Title: Rattus norvegicus Dffa DNA fragmentation factor subunit alpha

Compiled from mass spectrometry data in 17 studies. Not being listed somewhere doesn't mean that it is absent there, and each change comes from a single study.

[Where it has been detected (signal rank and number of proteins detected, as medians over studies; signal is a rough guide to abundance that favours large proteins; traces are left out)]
spinal cord | rank 2100 of 6700 (2 studies, 690 to 3500)
NR8383 cells | rank 2200 of 6000 (1 study)
left ventricle | rank 2100 of 5400 (1 study)
right ventricle | rank 2100 of 5300 (1 study)
primitive heart tube | rank 2700 of 7100 (1 study)
right atrium | rank 2500 of 5700 (1 study)
trigeminal ganglion | rank 2400 of 4800 (1 study)
cardiomyocytes | rank 2400 of 4700 (2 studies, 1600 to 3300)
PC12 cells | rank 2300 of 3900 (1 study)
left atrium | rank 2700 of 5600 (1 study)
heart primordium | rank 3200 of 7200 (1 study)
heart | rank 2700 of 4600 (3 studies, 880 to 3200)
kidney tubules | rank 3500 of 5900 (1 study)
INS-1 cells | rank 3400 of 5000 (1 study)
bone marrow mesenchymal stromal cells | rank 4700 of 7300 (1 study)

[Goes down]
angiotumoroids of primary rat breast tumor cells co-cultured with adipose-derived microvascular fragments in low-attachment culture vs spheroids of primary rat breast tumor cells grown in low-attachment culture | angiotumoroid (tumor cells plus microvascular fragments) vs tumor cell spheroid | 2.2-fold (n=4)
neonatal rat ventricular myocytes in culture | Tbx18 transduction vs GFP transduction | 1.3-fold (n=5)